Chromosome 17 open reading frame 49 (C17orf49), Homo sapiens [F8W038]

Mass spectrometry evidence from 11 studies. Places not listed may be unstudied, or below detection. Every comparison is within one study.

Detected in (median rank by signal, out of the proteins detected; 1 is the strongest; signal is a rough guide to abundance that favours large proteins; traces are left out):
* mature monocyte-derived dendritic cells — rank 950 of 3800 (1 study)
* monocyte-derived mature dendritic cells — rank 1100 of 3900 (1 study)
* mature monocyte-derived dendritic cells (Homo sapiens with human herpesvirus 1) — rank 1100 of 3800 (1 study)
* monocyte-derived mature dendritic cells (Homo sapiens with Human alphaherpesvirus 1) — rank 1200 of 3900 (1 study)
* mature monocyte-derived dendritic cells (Homo sapiens with human herpesvirus 2) — rank 1300 of 3800 (1 study)
* monocyte-derived mature dendritic cells (Homo sapiens with Human alphaherpesvirus 2) — rank 1400 of 3900 (1 study)
* kidney tubular epithelial cells — rank 3800 of 9200 (1 study)
* brain microvascular endothelial cells — rank 3000 of 5300 (1 study)
* iPSC-derived astrocytes (Homo sapiens with JC polyomavirus) — rank 3600 of 7600 (1 study)
* T-ALL cells — rank 3700 of 7500 (1 study)
* HCT116 cells — rank 5500 of 8300 (1 study)

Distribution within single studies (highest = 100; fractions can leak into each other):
* BT-549 cells 100, HCC1937 cells 77, MDA-MB-231 cells 69, HCC1599 cells 58, down to MDA-MB-453 cells 32

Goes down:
* human iPSC-derived cardiomyocytes | day 60 vs day 5 of maturation, cTnC D65A mutant | 2.3× (n=3)

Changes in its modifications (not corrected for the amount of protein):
* S106 phosphorylation (F8W038): human MM.1S multiple myeloma cells | z-VAD-FMK added to carfilzomib vs carfilzomib alone | 3× higher (n=3)
* S110 phosphorylation (F8W038): human RPE-1 retinal pigment epithelial cells | DYRK1A(WT)-SFB overexpression vs parental | 1.4× lower (n=4)
* S120 phosphorylation (F8W1H0): human OVCAR5 ovarian cancer cells | cisplatin for 24 h vs untreated, V5 control cells | 2.3× higher (n=4)
* S120 phosphorylation (F8W1H0): human OVCAR5 ovarian cancer cells | cisplatin for 24 h vs untreated, V5-CT45 cells | 2.3× higher (n=4)
* S36 phosphorylation (F8W038): human RPE-1 retinal pigment epithelial cells | DYRK1A(WT)-SFB overexpression vs parental | 2.3× lower (n=4)
* S36 phosphorylation (F8W038): human RPE-1 retinal pigment epithelial cells | kinase-dead DYRK1A(K188R)-SFB vs wild-type DYRK1A-SFB overexpression | 2.2× higher (n=4)
* S70 phosphorylation (F8W1H0): human OVCAR5 ovarian cancer cells | cisplatin for 24 h vs untreated, V5 control cells | 1.6× lower (n=4)
* S70 phosphorylation (F8W1H0): human OVCAR5 ovarian cancer cells | cisplatin for 24 h vs untreated, V5-CT45 cells | 2.2× lower (n=4)
* S96 phosphorylation (F8W038): human RPE-1 retinal pigment epithelial cells | DYRK1A(WT)-SFB overexpression vs parental | 2.5× lower (n=4)
* S96 phosphorylation (F8W038): human RPE-1 retinal pigment epithelial cells | kinase-dead DYRK1A(K188R)-SFB vs wild-type DYRK1A-SFB overexpression | 2.3× higher (n=4)
* T135 phosphorylation (F8W1H0): human OVCAR5 ovarian cancer cells | cisplatin for 24 h vs untreated, V5 control cells | 3× higher (n=4)